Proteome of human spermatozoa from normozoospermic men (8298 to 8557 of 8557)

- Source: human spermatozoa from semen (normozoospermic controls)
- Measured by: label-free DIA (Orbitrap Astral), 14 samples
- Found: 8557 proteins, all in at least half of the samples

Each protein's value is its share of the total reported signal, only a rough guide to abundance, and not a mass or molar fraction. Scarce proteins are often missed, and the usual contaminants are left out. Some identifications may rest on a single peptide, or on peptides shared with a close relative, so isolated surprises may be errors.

- AMIGO2 – Amphoterin-induced protein 2 — 1.3 ppm
- CXorf49 – Uncharacterized protein CXorf49 — 1.3 ppm
- POLR1B – DNA-directed RNA polymerase I subunit RPA2 — 1.3 ppm
- NYNRIN – Protein NYNRIN — 1.3 ppm
- TMEM184A – Transmembrane protein 184A — 1.3 ppm
- MIER1 – Mesoderm induction early response protein 1 — 1.3 ppm
- HMGN2 – Non-histone chromosomal protein HMG-17 — 1.3 ppm
- CRCT1 – Cysteine-rich C-terminal protein 1 — 1.3 ppm
- MPZL1 – Myelin protein zero-like protein 1 — 1.3 ppm
- TENM1 – Teneurin-1 — 1.3 ppm
- C1QC – Complement C1q subcomponent subunit C — 1.3 ppm
- F3 – Tissue factor — 1.3 ppm
- TNFAIP8L2 – Tumor necrosis factor alpha-induced protein 8-like protein 2 — 1.3 ppm
- TLK2 – Serine/threonine-protein kinase tousled-like 2 — 1.3 ppm
- ZNF318 – Zinc finger protein 318 — 1.3 ppm
- PRORP – Mitochondrial ribonuclease P catalytic subunit — 1.3 ppm
- POLR2I – DNA-directed RNA polymerase II subunit RPB9 — 1.3 ppm
- LTBP2 – Latent-transforming growth factor beta-binding protein 2 — 1.3 ppm
- CA1 – Carbonic anhydrase 1 — 1.3 ppm
- SPANXN4 – Sperm protein associated with the nucleus on the X chromosome N4 — 1.3 ppm
- EVI2B – Protein EVI2B — 1.3 ppm
- SERPINB13 – Serpin B13 — 1.2 ppm
- N4BP2 – NEDD4-binding protein 2 — 1.2 ppm
- NFATC1 – Nuclear factor of activated T-cells, cytoplasmic 1 — 1.2 ppm
- ADCY8 – Adenylate cyclase type 8 — 1.2 ppm
- BRD2 – Bromodomain-containing protein 2 — 1.2 ppm
- VPS13B – Intermembrane lipid transfer protein VPS13B — 1.2 ppm
- KIAA0930 – Uncharacterized protein KIAA0930 — 1.2 ppm
- TRIM29 – Tripartite motif-containing protein 29 — 1.2 ppm
- SMUG1 – Single-strand selective monofunctional uracil DNA glycosylase — 1.2 ppm
- ADAM8 – Disintegrin and metalloproteinase domain-containing protein 8 — 1.2 ppm
- MED30 – Mediator of RNA polymerase II transcription subunit 30 — 1.2 ppm
- KREMEN1 – Kremen protein 1 — 1.2 ppm
- BARGIN – Bargin — 1.2 ppm
- KIF15 – Kinesin-like protein KIF15 — 1.2 ppm
- ULBP3 – UL16-binding protein 3 — 1.2 ppm
- AGMAT – Guanidino acid hydrolase, mitochondrial — 1.2 ppm
- LARGE1 – Xylosyl- and glucuronyltransferase LARGE1 — 1.2 ppm
- IL1RL1 – Interleukin-1 receptor-like 1 — 1.2 ppm
- SRPX2 – Sushi repeat-containing protein SRPX2 — 1.2 ppm
- CXCL13 – C-X-C motif chemokine 13 — 1.2 ppm
- RBL2 – Retinoblastoma-like protein 2 — 1.2 ppm
- DNAAF9 – Dynein axonemal assembly factor 9 — 1.2 ppm
- CFH – Complement factor H — 1.2 ppm
- HLA-DQA1 – HLA class II histocompatibility antigen, DQ alpha 1 chain — 1.2 ppm
- SHROOM3 – Protein Shroom3 — 1.2 ppm
- MLKL – Mixed lineage kinase domain-like protein — 1.2 ppm
- SLC7A1 – High affinity cationic amino acid transporter 1 — 1.2 ppm
- GBP5 – Guanylate-binding protein 5 — 1.2 ppm
- CBLL1 – E3 ubiquitin-protein ligase Hakai — 1.2 ppm
- CTXN1 – Cortexin-1 — 1.1 ppm
- HAUS7 – HAUS augmin-like complex subunit 7 — 1.1 ppm
- TXLNG – Gamma-taxilin — 1.1 ppm
- PCSK9 – Proprotein convertase subtilisin/kexin type 9 — 1.1 ppm
- TAF6 – Transcription initiation factor TFIID subunit 6 — 1.1 ppm
- BNIPL – Bcl-2/adenovirus E1B 19 kDa-interacting protein 2-like protein — 1.1 ppm
- KDELR3 – ER lumen protein-retaining receptor 3 — 1.1 ppm
- TTLL13 – Tubulin polyglutamylase TTLL13 — 1.1 ppm
- RBM12 – RNA-binding protein 12 — 1.1 ppm
- LYPD2 – Ly6/PLAUR domain-containing protein 2 — 1.1 ppm
- POTEB3/POTEC – POTE ankyrin domain family member B3 — 1.1 ppm
- HELZ – Probable helicase with zinc finger domain — 1.1 ppm
- CYP2S1 – Cytochrome P450 2S1 — 1.1 ppm
- GRAMD1B – Protein Aster-B — 1.1 ppm
- CAP2 – Adenylyl cyclase-associated protein 2 — 1.1 ppm
- CYP3A5 – Cytochrome P450 3A5 — 1.1 ppm
- METTL1 – tRNA (guanine-N(7)-)-methyltransferase — 1.1 ppm
- PLCL2 – Inactive phospholipase C-like protein 2 — 1.1 ppm
- ABL2 – Tyrosine-protein kinase ABL2 — 1.1 ppm
- GTF2F1 – General transcription factor IIF subunit 1 — 1.1 ppm
- SRRM2 – Serine/arginine repetitive matrix protein 2 — 1.1 ppm
- AHR – Aryl hydrocarbon receptor — 1.1 ppm
- DIXDC1 – Dixin — 1 ppm
- DYNC1I1 – Cytoplasmic dynein 1 intermediate chain 1 — 1 ppm
- SLC2A9 – Solute carrier family 2, facilitated glucose transporter member 9 — 1 ppm
- MAP3K8 – Mitogen-activated protein kinase kinase kinase 8 — 1 ppm
- GTF2H4 – General transcription factor IIH subunit 4 — 1 ppm
- FTSJ3 – pre-rRNA 2'-O-ribose RNA methyltransferase FTSJ3 — 1 ppm
- SLC39A6 – Zinc transporter ZIP6 — 1 ppm
- SEZ6L2 – Seizure 6-like protein 2 — 1 ppm
- CHD6 – Chromodomain-helicase-DNA-binding protein 6 — 1 ppm
- CDKN2D – Cyclin-dependent kinase 4 inhibitor D — 1 ppm
- SAA4 – Serum amyloid A-4 protein — 1 ppm
- PRPF38B – Pre-mRNA-splicing factor 38B — 1 ppm
- PDGFD – Platelet-derived growth factor D — 1 ppm
- VTCN1 – V-set domain-containing T-cell activation inhibitor 1 — 1 ppm
- KLHL18 – Kelch-like protein 18 — 1 ppm
- RSF1 – Remodeling and spacing factor 1 — 1 ppm
- INTU – Protein inturned — 1 ppm
- TMEM40 – Transmembrane protein 40 — 0.99 ppm
- ERCC3 – General transcription and DNA repair factor IIH helicase/translocase subunit XPB — 0.99 ppm
- MAP2 – Microtubule-associated protein 2 — 0.99 ppm
- TRMT61A – tRNA (adenine(58)-N(1))-methyltransferase catalytic subunit TRMT61A — 0.97 ppm
- NFAT5 – Nuclear factor of activated T-cells 5 — 0.97 ppm
- FSIP1 – Fibrous sheath-interacting protein 1 — 0.97 ppm
- H3-3A – Histone H3.3 — 0.96 ppm
- PIAS4 – E3 SUMO-protein ligase PIAS4 — 0.96 ppm
- POM121C/POM121 – Nuclear envelope pore membrane protein POM 121C — 0.96 ppm
- TMEM201 – Transmembrane protein 201 — 0.95 ppm
- B3GNT2 – N-acetyllactosaminide beta-1,3-N-acetylglucosaminyltransferase 2 — 0.95 ppm
- BMX – Cytoplasmic tyrosine-protein kinase BMX — 0.94 ppm
- CR1 – Complement receptor type 1 — 0.94 ppm
- RAD51C – DNA repair protein RAD51 homolog 3 — 0.94 ppm
- FAM83G – Protein FAM83G — 0.94 ppm
- SGSM2 – Small G protein signaling modulator 2 — 0.93 ppm
- MLLT10 – Protein AF-10 — 0.93 ppm
- NOP9 – Nucleolar protein 9 — 0.93 ppm
- CAAP1 – Caspase activity and apoptosis inhibitor 1 — 0.93 ppm
- TOE1 – Target of EGR1 protein 1 — 0.91 ppm
- SMARCD1 – SWI/SNF-related matrix-associated actin-dependent regulator of chromatin subfamily D member 1 — 0.91 ppm
- ZFP91 – E3 ubiquitin-protein ligase ZFP91 — 0.9 ppm
- RAB44 – Ras-related protein Rab-44 — 0.9 ppm
- KCTD5 – BTB/POZ domain-containing protein KCTD5 — 0.9 ppm
- VCAN – Versican core protein — 0.9 ppm
- ZBBX – Zinc finger B-box domain-containing protein 1 — 0.9 ppm
- ASTN2 – Astrotactin-2 — 0.9 ppm
- NR2F6 – Nuclear receptor subfamily 2 group F member 6 — 0.89 ppm
- CCNB1 – G2/mitotic-specific cyclin-B1 — 0.88 ppm
- SMC1A – Structural maintenance of chromosomes protein 1A — 0.87 ppm
- ARMCX1 – Armadillo repeat-containing X-linked protein 1 — 0.87 ppm
- TRMT44 – Probable tRNA (uracil-O(2)-)-methyltransferase — 0.87 ppm
- INTS13 – Integrator complex subunit 13 — 0.87 ppm
- LONRF1 – LON peptidase N-terminal domain and RING finger protein 1 — 0.86 ppm
- CPEB4 – Cytoplasmic polyadenylation element-binding protein 4 — 0.86 ppm
- FGD3 – FYVE, RhoGEF and PH domain-containing protein 3 — 0.85 ppm
- NUDT13 – NAD(P)H pyrophosphatase NUDT13, mitochondrial — 0.85 ppm
- KDM8 – Bifunctional peptidase and arginyl-hydroxylase JMJD5 — 0.84 ppm
- GSDME – Gasdermin-E — 0.84 ppm
- PARD3B – Partitioning defective 3 homolog B — 0.84 ppm
- RNF10 – E3 ubiquitin-protein ligase RNF10 — 0.83 ppm
- MID1IP1 – Mid1-interacting protein 1 — 0.83 ppm
- ACTR8 – Actin-related protein 8 — 0.83 ppm
- TRIM33 – E3 ubiquitin-protein ligase TRIM33 — 0.83 ppm
- SCAPER – S phase cyclin A-associated protein in the endoplasmic reticulum — 0.82 ppm
- PNLDC1 – Poly(A)-specific ribonuclease PNLDC1 — 0.82 ppm
- WTAP – Pre-mRNA-splicing regulator WTAP — 0.82 ppm
- PLEKHA6 – Pleckstrin homology domain-containing family A member 6 — 0.81 ppm
- RASSF8 – Ras association domain-containing protein 8 — 0.81 ppm
- SDCCAG8 – Serologically defined colon cancer antigen 8 — 0.8 ppm
- ARID3A – AT-rich interactive domain-containing protein 3A — 0.8 ppm
- NHERF2 – Na(+)/H(+) exchange regulatory cofactor NHE-RF2 — 0.8 ppm
- RBM15 – RNA-binding protein 15 — 0.79 ppm
- ECM2 – Extracellular matrix protein 2 — 0.79 ppm
- MTMR4 – Phosphatidylinositol-3,5-bisphosphate 3-phosphatase MTMR4 — 0.79 ppm
- ACTMAP – Actin maturation protease — 0.79 ppm
- SLC35G2 – Solute carrier family 35 member G2 — 0.78 ppm
- MYH7B – Myosin-7B — 0.78 ppm
- TIRAP – Toll/interleukin-1 receptor domain-containing adapter protein — 0.78 ppm
- TSPAN7 – Tetraspanin-7 — 0.77 ppm
- MAB21L4 – Protein mab-21-like 4 — 0.77 ppm
- ATG14 – Beclin 1-associated autophagy-related key regulator — 0.76 ppm
- USP20 – Ubiquitin carboxyl-terminal hydrolase 20 — 0.76 ppm
- TRIM37 – E3 ubiquitin-protein ligase TRIM37 — 0.75 ppm
- TMEM215 – Transmembrane protein 215 — 0.75 ppm
- PDE3B – cGMP-inhibited 3',5'-cyclic phosphodiesterase 3B — 0.74 ppm
- LYRM2 – LYR motif-containing protein 2 — 0.74 ppm
- NME9 – Thioredoxin domain-containing protein 6 — 0.74 ppm
- CRACD – Capping protein-inhibiting regulator of actin dynamics — 0.74 ppm
- CDCP1 – CUB domain-containing protein 1 — 0.73 ppm
- CTAG1A – Cancer/testis antigen 1 — 0.73 ppm
- CCP110 – Centriolar coiled-coil protein of 110 kDa — 0.73 ppm
- HMCES – Abasic site processing protein HMCES — 0.73 ppm
- TTK – Dual specificity protein kinase TTK — 0.73 ppm
- ZNF705EP – Putative zinc finger protein 705EP — 0.73 ppm
- CARNMT1 – Carnosine N-methyltransferase — 0.72 ppm
- WDCP – WD repeat and coiled-coil-containing protein — 0.72 ppm
- UBA52 – Ubiquitin-ribosomal protein eL40 fusion protein — 0.72 ppm
- TERF2 – Telomeric repeat-binding factor 2 — 0.72 ppm
- TMEM94 – Transmembrane protein 94 — 0.71 ppm
- EED – Polycomb protein EED — 0.7 ppm
- VNN1 – Pantetheinase — 0.7 ppm
- TNFRSF10C – Tumor necrosis factor receptor superfamily member 10C — 0.69 ppm
- SACS – Sacsin — 0.69 ppm
- ADARB2 – Double-stranded RNA-specific editase B2 — 0.69 ppm
- MED1 – Mediator of RNA polymerase II transcription subunit 1 — 0.68 ppm
- C4BPA – C4b-binding protein alpha chain — 0.67 ppm
- F13A1 – Coagulation factor XIII A chain — 0.67 ppm
- PRMT7 – Protein arginine N-methyltransferase 7 — 0.65 ppm
- ISM2 – Isthmin-2 — 0.65 ppm
- GEMIN7 – Gem-associated protein 7 — 0.65 ppm
- MID2 – Probable E3 ubiquitin-protein ligase MID2 — 0.65 ppm
- KCNJ5 – G protein-activated inward rectifier potassium channel 4 — 0.65 ppm
- IGFBP7 – Insulin-like growth factor-binding protein 7 — 0.64 ppm
- R3HDM1 – R3H domain-containing protein 1 — 0.64 ppm
- NPM3 – Nucleoplasmin-3 — 0.63 ppm
- TMPRSS6 – Transmembrane protease serine 6 — 0.62 ppm
- LUZP4 – Leucine zipper protein 4 — 0.62 ppm
- B3GNTL1 – Queuosine-tRNA galactosyltransferase — 0.62 ppm
- ERICH2 – Glutamate-rich protein 2 — 0.61 ppm
- TMEM184C – Transmembrane protein 184C — 0.61 ppm
- IGHM – Immunoglobulin heavy constant mu — 0.59 ppm
- F5 – Coagulation factor V — 0.59 ppm
- TMEM18 – Transmembrane protein 18 — 0.59 ppm
- TERF1 – Telomeric repeat-binding factor 1 — 0.58 ppm
- YDJC – Carbohydrate deacetylase — 0.57 ppm
- EPB41L4B – Band 4.1-like protein 4B — 0.56 ppm
- MCOLN1 – Mucolipin-1 — 0.55 ppm
- MRPL43 – Large ribosomal subunit protein mL43 — 0.55 ppm
- INTS4 – Integrator complex subunit 4 — 0.55 ppm
- HACD4 – Very-long-chain (3R)-3-hydroxyacyl-CoA dehydratase 4 — 0.54 ppm
- HPF1 – Histone PARylation factor 1 — 0.54 ppm
- LRFN5 – Leucine-rich repeat and fibronectin type-III domain-containing protein 5 — 0.53 ppm
- C19orf47 – Uncharacterized protein C19orf47 — 0.53 ppm
- XPR1 – Solute carrier family 53 member 1 — 0.53 ppm
- KDF1 – Keratinocyte differentiation factor 1 — 0.52 ppm
- HORMAD1 – HORMA domain-containing protein 1 — 0.52 ppm
- SRGN – Serglycin — 0.52 ppm
- ADGRE3 – Adhesion G protein-coupled receptor E3 — 0.52 ppm
- FAM149A – Protein FAM149A — 0.52 ppm
- RNF115 – E3 ubiquitin-protein ligase RNF115 — 0.51 ppm
- F7 – Coagulation factor VII — 0.51 ppm
- XXYLT1 – Xyloside xylosyltransferase 1 — 0.51 ppm
- BICDL2 – BICD family-like cargo adapter 2 — 0.5 ppm
- NOTCH2 – Neurogenic locus notch homolog protein 2 — 0.49 ppm
- TRPV2 – Transient receptor potential cation channel subfamily V member 2 — 0.49 ppm
- TRIM14 – Tripartite motif-containing protein 14 — 0.48 ppm
- TAF10 – Transcription initiation factor TFIID subunit 10 — 0.48 ppm
- TLE3 – Transducin-like enhancer protein 3 — 0.48 ppm
- PRIM2 – DNA primase large subunit — 0.48 ppm
- PAPLN – Papilin — 0.48 ppm
- AHI1 – Jouberin — 0.47 ppm
- RILP – Rab-interacting lysosomal protein — 0.47 ppm
- CHAD – Chondroadherin — 0.47 ppm
- GPATCH11 – G patch domain-containing protein 11 — 0.46 ppm
- LECT2 – Leukocyte cell-derived chemotaxin-2 — 0.45 ppm
- RGS14 – Regulator of G-protein signaling 14 — 0.44 ppm
- SIGLEC9 – Sialic acid-binding Ig-like lectin 9 — 0.44 ppm
- SFRP4 – Secreted frizzled-related protein 4 — 0.44 ppm
- C2 – Complement C2 — 0.44 ppm
- USP35 – Ubiquitin carboxyl-terminal hydrolase 35 — 0.44 ppm
- TTC3 – E3 ubiquitin-protein ligase TTC3 — 0.42 ppm
- WDHD1 – WD repeat and HMG-box DNA-binding protein 1 — 0.42 ppm
- INTS15 – Integrator complex subunit 15 — 0.41 ppm
- SLC35E2B – Solute carrier family 35 member E2B — 0.4 ppm
- NDC80 – Kinetochore protein NDC80 homolog — 0.4 ppm
- SLC22A4 – Solute carrier family 22 member 4 — 0.39 ppm
- RNF34 – E3 ubiquitin-protein ligase RNF34 — 0.39 ppm
- TMCO6 – Transmembrane and coiled-coil domain-containing protein 6 — 0.39 ppm
- AR – Androgen receptor — 0.39 ppm
- TPRG1 – Tumor protein p63-regulated gene 1 protein — 0.38 ppm
- TRMT1 – tRNA (guanine(26)-N(2))-dimethyltransferase — 0.38 ppm
- PPP1R13B – Apoptosis-stimulating of p53 protein 1 — 0.37 ppm
- ZCCHC8 – Zinc finger CCHC domain-containing protein 8 — 0.37 ppm
- ELL – RNA polymerase II elongation factor ELL — 0.36 ppm
- GTF2E1 – General transcription factor IIE subunit 1 — 0.36 ppm
- HLA-F – HLA class I histocompatibility antigen, alpha chain F — 0.36 ppm
- MED12 – Mediator of RNA polymerase II transcription subunit 12 — 0.35 ppm
- RFC1 – Replication factor C subunit 1 — 0.35 ppm
- CD48 – CD48 antigen — 0.34 ppm
- RGS19 – Regulator of G-protein signaling 19 — 0.3 ppm
- PRTFDC1 – Phosphoribosyltransferase domain-containing protein 1 — 0.27 ppm
- BICD1 – Protein bicaudal D homolog 1 — 0.26 ppm
- FAM210B – Protein FAM210B, mitochondrial — 0.25 ppm
- HMCN1 – Hemicentin-1 — 0.24 ppm
- TXNIP – Thioredoxin-interacting protein — 0.23 ppm
- R3HCC1L – Coiled-coil domain-containing protein R3HCC1L — 0.21 ppm
- RCC1L – RCC1-like G exchanging factor-like protein — 0.17 ppm
- ABLIM1 – Actin-binding LIM protein 1 — 0.16 ppm
- ZMYM3 – Zinc finger MYM-type protein 3 — 0.14 ppm
- PGAP4 – GPI-N-acetylgalactosamine transferase PGAP4 — 0.11 ppm